# At1g21630 – Calcium-binding EF hand family protein, Arabidopsis thaliana

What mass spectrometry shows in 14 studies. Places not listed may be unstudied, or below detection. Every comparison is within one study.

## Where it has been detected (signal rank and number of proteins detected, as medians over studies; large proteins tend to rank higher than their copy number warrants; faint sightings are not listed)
• leaf epidermis — #1300 of 3700 (1 study)
• root — #1900 of 7600 (3 studies, 890 to 2800)
• whole plant — #2600 of 7700 (2 studies, 2400 to 2900)
• leaf — #1900 of 3600 (2 studies, 1400 to 2300)
• seedling — #2300 of 5000 (3 studies, 1600 to 2300)

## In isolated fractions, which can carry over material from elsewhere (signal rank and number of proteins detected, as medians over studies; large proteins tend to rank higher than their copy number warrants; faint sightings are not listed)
• cultured cells, clathrin-coated vesicles — #430 of 3400 (1 study)

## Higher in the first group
• leaves of 28-day-old Arabidopsis thaliana plants; pNHP1 line vs wild type: 6.7× (n=3)
• leaves of 28-day-old Arabidopsis thaliana plants; pNHP2 line vs wild type: 5.6× (n=3)

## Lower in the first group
• Arabidopsis thaliana Col-0 plants; carbon starvation vs control with carbon: 2.1× (n=4)
• Arabidopsis thaliana plants; carbon starvation vs control with carbon, in atg5 knockout: 1.8× (n=4)
• Arabidopsis thaliana plants; carbon starvation vs control with carbon, in atg8 nine-gene mutant: 1.5× (n=4)

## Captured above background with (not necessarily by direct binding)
• transgenic Arabidopsis thaliana seedlings expressing TurboID fusions, grown 16 days on 14N or 15N medium; BIN2-YFP-TurboID vs YFP-YFP-TurboID proximity labeling: 11× (n=2)